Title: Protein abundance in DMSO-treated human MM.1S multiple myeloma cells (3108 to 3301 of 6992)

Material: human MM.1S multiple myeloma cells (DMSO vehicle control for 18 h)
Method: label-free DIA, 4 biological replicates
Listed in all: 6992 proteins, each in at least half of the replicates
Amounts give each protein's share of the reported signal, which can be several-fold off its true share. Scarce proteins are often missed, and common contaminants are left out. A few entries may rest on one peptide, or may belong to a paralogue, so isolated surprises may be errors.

3108. PIP5K1C/PIP5K1A/PIPSL, Phosphatidylinositol 4-phosphate 5-kinase type-1 gamma [O60331]	30 ppm
3109. FCHO2, F-BAR domain only protein 2 [Q0JRZ9]	30 ppm
3110. VPS18, Vacuolar protein sorting-associated protein 18 homolog [Q9P253]	30 ppm
3111. BCKDK, Branched-chain alpha-ketoacid dehydrogenase kinase [O14874]	30 ppm
3112. RAB27A, Ras-related protein Rab-27A [P51159]	30 ppm
3113. EMD, Emerin [P50402]	30 ppm
3114. MRPL30, Large ribosomal subunit protein uL30m [Q8TCC3]	30 ppm
3115. FAM111B, Serine protease FAM111B [Q6SJ93]	30 ppm
3116. USF1/USF2, Upstream stimulatory factor 1 [P22415]	30 ppm
3117. RCL1, RNA 3'-terminal phosphate cyclase-like protein [Q9Y2P8]	30 ppm
3118. MRPL27, Large ribosomal subunit protein bL27m [Q9P0M9]	30 ppm
3119. CSNK1A1/CSNK1A1L, Casein kinase I isoform alpha [P48729]	30 ppm
3120. CA2, Carbonic anhydrase 2 [P00918]	30 ppm
3121. MAPRE2, Microtubule-associated protein RP/EB family member 2 [Q15555]	30 ppm
3122. KTI12, Protein KTI12 homolog [Q96EK9]	30 ppm
3123. POP7, Ribonuclease P protein subunit p20 [O75817]	30 ppm
3124. NUDT3, Diphosphoinositol polyphosphate phosphohydrolase 1 [O95989]	30 ppm
3125. DAPP1, Dual adapter for phosphotyrosine and 3-phosphotyrosine and 3-phosphoinositide [Q9UN19]	30 ppm
3126. MED9, Mediator of RNA polymerase II transcription subunit 9 [Q9NWA0]	29 ppm
3127. EIF4ENIF1, Eukaryotic translation initiation factor 4E transporter [Q9NRA8]	29 ppm
3128. TRUB1, Pseudouridylate synthase TRUB1 [Q8WWH5]	29 ppm
3129. SAC3D1, SAC3 domain-containing protein 1 [A6NKF1]	29 ppm
3130. MAN2C1, Alpha-mannosidase 2C1 [Q9NTJ4]	29 ppm
3131. EZH2, Histone-lysine N-methyltransferase EZH2 [Q15910]	29 ppm
3132. IGF2R, Cation-independent mannose-6-phosphate receptor [P11717]	29 ppm
3133. LMAN2L, VIP36-like protein [Q9H0V9]	29 ppm
3134. GGH, Gamma-glutamyl hydrolase [Q92820]	29 ppm
3135. NFIL3, Nuclear factor interleukin-3-regulated protein [Q16649]	29 ppm
3136. RAB24, Ras-related protein Rab-24 [Q969Q5]	29 ppm
3137. MED1, Mediator of RNA polymerase II transcription subunit 1 [Q15648]	29 ppm
3138. NHEJ1, Non-homologous end-joining factor 1 [Q9H9Q4]	29 ppm
3139. NRF1, Nuclear respiratory factor 1 [Q16656]	29 ppm
3140. URB1, Nucleolar pre-ribosomal-associated protein 1 [O60287]	29 ppm
3141. IRF5, Interferon regulatory factor 5 [Q13568]	29 ppm
3142. LCMT1, Leucine carboxyl methyltransferase 1 [Q9UIC8]	29 ppm
3143. ARID3A, AT-rich interactive domain-containing protein 3A [Q99856]	29 ppm
3144. HSPA13, Heat shock 70 kDa protein 13 [P48723]	29 ppm
3145. APOL3, Apolipoprotein L3 [O95236]	29 ppm
3146. DDX24, ATP-dependent RNA helicase DDX24 [Q9GZR7]	29 ppm
3147. TBC1D23, TBC1 domain family member 23 [Q9NUY8]	29 ppm
3148. DNAAF5, Dynein axonemal assembly factor 5 [Q86Y56]	29 ppm
3149. VPS52, Vacuolar protein sorting-associated protein 52 homolog [Q8N1B4]	29 ppm
3150. SESN1, Sestrin-1 [Q9Y6P5]	29 ppm
3151. PSD4, PH and SEC7 domain-containing protein 4 [Q8NDX1]	29 ppm
3152. CHMP6, Charged multivesicular body protein 6 [Q96FZ7]	29 ppm
3153. TRIP4, Activating signal cointegrator 1 [Q15650]	29 ppm
3154. NR3C1, Glucocorticoid receptor [P04150]	29 ppm
3155. FMC1, Protein FMC1 homolog [Q96HJ9]	29 ppm
3156. UIMC1, BRCA1-A complex subunit RAP80 [Q96RL1]	29 ppm
3157. STOM, Stomatin [P27105]	29 ppm
3158. AP1S1, AP-1 complex subunit sigma-1A [P61966]	29 ppm
3159. SMYD5, Protein-lysine N-trimethyltransferase SMYD5 [Q6GMV2]	29 ppm
3160. PPP1R9B, Neurabin-2 [Q96SB3]	29 ppm
3161. EEF1AKMT2, EEF1A lysine methyltransferase 2 [Q5JPI9]	29 ppm
3162. TRAPPC12, Trafficking protein particle complex subunit 12 [Q8WVT3]	29 ppm
3163. PCF11, Pre-mRNA cleavage complex 2 protein Pcf11 [O94913]	29 ppm
3164. TECR, Very-long-chain enoyl-CoA reductase [Q9NZ01]	29 ppm
3165. HSPB1, Heat shock protein beta-1 [P04792]	29 ppm
3166. POLR1H, DNA-directed RNA polymerase I subunit RPA12 [Q9P1U0]	29 ppm
3167. SDHAF2, Succinate dehydrogenase assembly factor 2, mitochondrial [Q9NX18]	29 ppm
3168. WDR46, WD repeat-containing protein 46 [O15213]	29 ppm
3169. MIER1, Mesoderm induction early response protein 1 [Q8N108]	29 ppm
3170. ACTR5, Actin-related protein 5 [Q9H9F9]	29 ppm
3171. RABGGTA, Geranylgeranyl transferase type-2 subunit alpha [Q92696]	29 ppm
3172. STRN4, Striatin-4 [Q9NRL3]	29 ppm
3173. AVL9, Late secretory pathway protein AVL9 homolog [Q8NBF6]	29 ppm
3174. DCAF7, DDB1- and CUL4-associated factor 7 [P61962]	29 ppm
3175. MEAF6, Chromatin modification-related protein MEAF6 [Q9HAF1]	29 ppm
3176. COMMD8, COMM domain-containing protein 8 [Q9NX08]	29 ppm
3177. CYB5R1, NADH-cytochrome b5 reductase 1 [Q9UHQ9]	29 ppm
3178. RBMS1, RNA-binding motif, single-stranded-interacting protein 1 [P29558]	29 ppm
3179. ANAPC1, Anaphase-promoting complex subunit 1 [Q9H1A4]	29 ppm
3180. EARS2, Nondiscriminating glutamyl-tRNA synthetase EARS2, mitochondrial [Q5JPH6]	29 ppm
3181. MRPL28, Large ribosomal subunit protein bL28m [Q13084]	29 ppm
3182. FTSJ1, tRNA (cytidine(32)/guanosine(34)-2'-O)-methyltransferase [Q9UET6]	29 ppm
3183. MCEE, Methylmalonyl-CoA epimerase, mitochondrial [Q96PE7]	29 ppm
3184. NPM1, Nucleophosmin [E5RGW4]	29 ppm
3185. ARAP1, Arf-GAP with Rho-GAP domain, ANK repeat and PH domain-containing protein 1 [Q96P48]	29 ppm
3186. ABR, Active breakpoint cluster region-related protein [Q12979]	29 ppm
3187. HSBP1, Heat shock factor-binding protein 1 [O75506]	29 ppm
3188. NELFB, Negative elongation factor B [A0A5H1ZRP4]	29 ppm
3189. DPYD, Dihydropyrimidine dehydrogenase [NADP(+)] [Q12882]	29 ppm
3190. ADA2, Adenosine deaminase 2 [Q9NZK5]	29 ppm
3191. VPS33B, Vacuolar protein sorting-associated protein 33B [Q9H267]	29 ppm
3192. RIOK2, Serine/threonine-protein kinase RIO2 [Q9BVS4]	29 ppm
3193. TOR3A, Torsin-3A [Q9H497]	29 ppm
3194. DDOST, Dolichyl-diphosphooligosaccharide--protein glycosyltransferase 48 kDa subunit [P39656]	29 ppm
3195. NAF1, H/ACA ribonucleoprotein complex non-core subunit NAF1 [Q96HR8]	29 ppm
3196. DPM1, Dolichol-phosphate mannosyltransferase subunit 1 [O60762]	29 ppm
3197. TBC1D1, TBC1 domain family member 1 [Q86TI0]	29 ppm
3198. MRPL44, Large ribosomal subunit protein mL44 [Q9H9J2]	29 ppm
3199. EHMT1, Histone-lysine N-methyltransferase EHMT1 [Q9H9B1]	29 ppm
3200. KTN1, Kinectin [Q86UP2]	29 ppm
3201. NSRP1, Nuclear speckle splicing regulatory protein 1 [Q9H0G5]	29 ppm
3202. FBP2/FBP1, Fructose-1,6-bisphosphatase isozyme 2 [O00757]	29 ppm
3203. POLB, DNA polymerase beta [P06746]	28 ppm
3204. BRD7, Bromodomain-containing protein 7 [Q9NPI1]	28 ppm
3205. MAN2B1, Lysosomal alpha-mannosidase [O00754]	28 ppm
3206. LMAN2, Vesicular integral-membrane protein VIP36 [Q12907]	28 ppm
3207. SDCBP, Syntenin-1 [O00560]	28 ppm
3208. SCAF8, SR-related and CTD-associated factor 8 [Q9UPN6]	28 ppm
3209. STX5, Syntaxin-5 [Q13190]	28 ppm
3210. NUF2, Kinetochore protein Nuf2 [Q9BZD4]	28 ppm
3211. HDDC3, Guanosine-3',5'-bis(diphosphate) 3'-pyrophosphohydrolase MESH1 [Q8N4P3]	28 ppm
3212. SEC61G, Protein transport protein Sec61 subunit gamma [P60059]	28 ppm
3213. GTSE1, G2 and S phase-expressed protein 1 [Q9NYZ3]	28 ppm
3214. ACBD6, Acyl-CoA-binding domain-containing protein 6 [Q9BR61]	28 ppm
3215. TRAPPC2/TRAPPC2B, Trafficking protein particle complex subunit 2 [P0DI81]	28 ppm
3216. ZWINT, Outer kinetochore KNL1 complex subunit ZWINT [O95229]	28 ppm
3217. DAXX, Death domain-associated protein 6 [Q9UER7]	28 ppm
3218. DMAC2, Distal membrane-arm assembly complex protein 2 [Q9NW81]	28 ppm
3219. PSMG4, Proteasome assembly chaperone 4 [Q5JS54]	28 ppm
3220. ATG7, Ubiquitin-like modifier-activating enzyme ATG7 [O95352]	28 ppm
3221. SUPT7L, STAGA complex 65 subunit gamma [O94864]	28 ppm
3222. TOR1AIP1, Torsin-1A-interacting protein 1 [Q5JTV8]	28 ppm
3223. RAF1, RAF proto-oncogene serine/threonine-protein kinase [P04049]	28 ppm
3224. ADAT3, Probable inactive tRNA-specific adenosine deaminase-like protein 3 [Q96EY9]	28 ppm
3225. USP4, Ubiquitin carboxyl-terminal hydrolase 4 [Q13107]	28 ppm
3226. LUC7L, Putative RNA-binding protein Luc7-like 1 [Q9NQ29]	28 ppm
3227. MARCKSL1, MARCKS-related protein [P49006]	28 ppm
3228. PLEKHO2, Pleckstrin homology domain-containing family O member 2 [Q8TD55]	28 ppm
3229. PCBD2, Pterin-4-alpha-carbinolamine dehydratase 2 [Q9H0N5]	28 ppm
3230. ATPAF1, ATP synthase mitochondrial F1 complex assembly factor 1 [Q5TC12]	28 ppm
3231. PHKA2, Phosphorylase b kinase regulatory subunit alpha, liver isoform [P46019]	28 ppm
3232. RRAGC, Ras-related GTP-binding protein C [Q9HB90]	28 ppm
3233. OXR1, Oxidation resistance protein 1 [C9JY63]	28 ppm
3234. EMSY, BRCA2-interacting transcriptional repressor EMSY [Q7Z589]	28 ppm
3235. SLC7A6OS, Probable RNA polymerase II nuclear localization protein SLC7A6OS [Q96CW6]	28 ppm
3236. TRAPPC13, Trafficking protein particle complex subunit 13 [A5PLN9]	28 ppm
3237. NECTIN1, Nectin-1 [Q15223]	28 ppm
3238. VCPIP1, Deubiquitinating protein VCPIP1 [Q96JH7]	28 ppm
3239. CD58, Lymphocyte function-associated antigen 3 [P19256]	28 ppm
3240. TRMT1L, tRNA (guanine(27)-N(2))-dimethyltransferase [Q7Z2T5]	28 ppm
3241. PGAM5, Serine/threonine-protein phosphatase PGAM5, mitochondrial [Q96HS1]	28 ppm
3242. LYAR, Cell growth-regulating nucleolar protein [Q9NX58]	28 ppm
3243. CDK12, Cyclin-dependent kinase 12 [Q9NYV4]	28 ppm
3244. MFN2, Mitofusin-2 [O95140]	28 ppm
3245. MTMR1, Phosphatidylinositol-3-phosphate phosphatase MTMR1 [Q13613]	28 ppm
3246. ZFPL1, Zinc finger protein-like 1 [O95159]	28 ppm
3247. SSR1, Translocon-associated protein subunit alpha [P43307]	28 ppm
3248. SVIP, Small VCP/p97-interacting protein [Q8NHG7]	28 ppm
3249. BAK1, Bcl-2 homologous antagonist/killer [Q16611]	28 ppm
3250. NFU1, NFU1 iron-sulfur cluster scaffold homolog, mitochondrial [Q9UMS0]	28 ppm
3251. NME3, Nucleoside diphosphate kinase 3 [Q13232]	28 ppm
3252. GUSB, Beta-glucuronidase [P08236]	28 ppm
3253. METTL5, rRNA N(6)-adenosine-methyltransferase METTL5 [Q9NRN9]	28 ppm
3254. LRCH3, DISP complex protein LRCH3 [Q96II8]	28 ppm
3255. SCLY, Selenocysteine lyase [Q96I15]	28 ppm
3256. EVI5L, EVI5-like protein [Q96CN4]	28 ppm
3257. NSL1, Kinetochore-associated protein NSL1 homolog [Q96IY1]	28 ppm
3258. DIABLO, Diablo IAP-binding mitochondrial protein [Q9NR28]	28 ppm
3259. BAIAP2L1, BAR/IMD domain-containing adapter protein 2-like 1 [Q9UHR4]	28 ppm
3260. NAA35, N-alpha-acetyltransferase 35, NatC auxiliary subunit [Q5VZE5]	28 ppm
3261. WASHC1/WASH4P/WASH3P/…, WASH complex subunit 1 [A8K0Z3]	28 ppm
3262. BORCS8, BLOC-1-related complex subunit 8 [Q96FH0]	28 ppm
3263. RLIG1, RNA ligase 1 [Q8N999]	28 ppm
3264. CCDC43, Coiled-coil domain-containing protein 43 [Q96MW1]	28 ppm
3265. HK1, Hexokinase-1 [P19367]	28 ppm
3266. WDHD1, WD repeat and HMG-box DNA-binding protein 1 [O75717]	28 ppm
3267. AAMDC, Mth938 domain-containing protein [Q9H7C9]	28 ppm
3268. CHD1L, Chromodomain-helicase-DNA-binding protein 1-like [Q86WJ1]	28 ppm
3269. ARMC8, Armadillo repeat-containing protein 8 [Q8IUR7]	27 ppm
3270. DHRS11, Dehydrogenase/reductase SDR family member 11 [Q6UWP2]	27 ppm
3271. CHAC2, Glutathione-specific gamma-glutamylcyclotransferase 2 [Q8WUX2]	27 ppm
3272. TRAPPC5, Trafficking protein particle complex subunit 5 [Q8IUR0]	27 ppm
3273. PCCB, Propionyl-CoA carboxylase beta chain, mitochondrial [P05166]	27 ppm
3274. COMMD2, COMM domain-containing protein 2 [Q86X83]	27 ppm
3275. MRGBP, MRG/MORF4L-binding protein [Q9NV56]	27 ppm
3276. BORCS7, BLOC-1-related complex subunit 7 [Q96B45]	27 ppm
3277. GMEB1, Glucocorticoid modulatory element-binding protein 1 [Q9Y692]	27 ppm
3278. MSRA, Mitochondrial peptide methionine sulfoxide reductase [Q9UJ68]	27 ppm
3279. TUT7, Terminal uridylyltransferase 7 [Q5VYS8]	27 ppm
3280. CENPS, Centromere protein S [Q8N2Z9]	27 ppm
3281. ALKBH5, RNA demethylase ALKBH5 [Q6P6C2]	27 ppm
3282. DDX51, ATP-dependent RNA helicase DDX51 [Q8N8A6]	27 ppm
3283. DHX37, Probable ATP-dependent RNA helicase DHX37 [Q8IY37]	27 ppm
3284. LIAS, Lipoyl synthase, mitochondrial [O43766]	27 ppm
3285. AKT1S1, Proline-rich AKT1 substrate 1 [Q96B36]	27 ppm
3286. RPL7L1, Ribosomal protein uL30-like [Q6DKI1]	27 ppm
3287. DUS1L, tRNA-dihydrouridine(16/17) synthase [NAD(P)(+)]-like [Q6P1R4]	27 ppm
3288. MAP7D3, MAP7 domain-containing protein 3 [Q8IWC1]	27 ppm
3289. SEC11C, Signal peptidase complex catalytic subunit SEC11C [Q9BY50]	27 ppm
3290. SENP1, Sentrin-specific protease 1 [Q9P0U3]	27 ppm
3291. ACSF3, Malonate--CoA ligase ACSF3, mitochondrial [Q4G176]	27 ppm
3292. MGMT, Methylated-DNA--protein-cysteine methyltransferase [P16455]	27 ppm
3293. KAT8, Histone acetyltransferase KAT8 [Q9H7Z6]	27 ppm
3294. GCC1, GRIP and coiled-coil domain-containing protein 1 [Q96CN9]	27 ppm
3295. KIF1B/KIF1A, Kinesin-like protein KIF1B [O60333]	27 ppm
3296. FMR1, Synaptic functional regulator FMR1 [A8MQB8]	27 ppm
3297. PTPN2, Tyrosine-protein phosphatase non-receptor type 2 [P17706]	27 ppm
3298. AURKB, Aurora kinase B [Q96GD4]	27 ppm
3299. BDH2, Dehydrogenase/reductase SDR family member 6 [Q9BUT1]	27 ppm
3300. FNTA, Protein farnesyltransferase/geranylgeranyltransferase type-1 subunit alpha [P49354]	27 ppm
3301. IFIT5, Interferon-induced protein with tetratricopeptide repeats 5 [Q13325]	27 ppm